# TG 18:1_28:1

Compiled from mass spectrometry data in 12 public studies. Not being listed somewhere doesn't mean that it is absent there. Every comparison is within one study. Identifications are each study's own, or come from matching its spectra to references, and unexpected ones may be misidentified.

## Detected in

blood plasma (Homo sapiens): 4 studies
blood serum (Bos taurus): 1 study
blood serum (Homo sapiens): 1 study
umbilical cord blood plasma (Homo sapiens): 1 study
MCF-7 cells (Homo sapiens): 1 study
T-47D cells (Homo sapiens): 1 study
A549 cells (Homo sapiens): 1 study
blood plasma (Mus musculus): 1 study
liver (Mus musculus): 1 study

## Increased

long-chain triglyceride ketogenic diet vs control diet, in plasma of mice bearing A375 human melanoma xenografts: 6-fold (n=11)
LCT-MCT ketogenic diet vs control diet, in plasma of mice bearing A375 human melanoma xenografts: 59-fold (n=10)
long-chain triglyceride ketogenic diet vs control diet, in plasma of mice bearing WM3000 human melanoma xenografts: 16-fold (n=12)
LCT-MCT ketogenic diet vs control diet, in plasma of mice bearing WM3000 human melanoma xenografts: 200-fold (n=12); this study has 3 more such comparisons
TLR4 ligand (48 h) vs no ligand, both preloaded with acetylated LDL, in bone marrow-derived macrophages from male C57BL/6J mice: quantified only in TLR4 + AcLDL (n=4)
TLR7 ligand (48 h) vs no ligand, both preloaded with acetylated LDL, in bone marrow-derived macrophages from male C57BL/6J mice: quantified only in TLR7 + AcLDL (n=4)
TLR3 ligand (48 h) vs untreated, in bone marrow-derived macrophages differentiated in culture from C57BL/6J mice: 3-fold (n=4)
TLR7 ligand (48 h) vs untreated, in bone marrow-derived macrophages differentiated in culture from C57BL/6J mice: 2.8-fold (n=4)

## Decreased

giredestrant (14 days) vs DMSO, in human MCF-7 breast cancer cells: 1.6-fold (n=4)
palbociclib (200 nM, 7 days) vs DMSO, in human MCF-7 breast cancer cells: 1.6-fold (n=4)
giredestrant (1 nM, 7 days) vs DMSO, in human T-47D breast cancer cells: 1.5-fold (n=4)
giredestrant plus palbociclib (7 days) vs DMSO, in human T-47D breast cancer cells: 1.9-fold (n=4)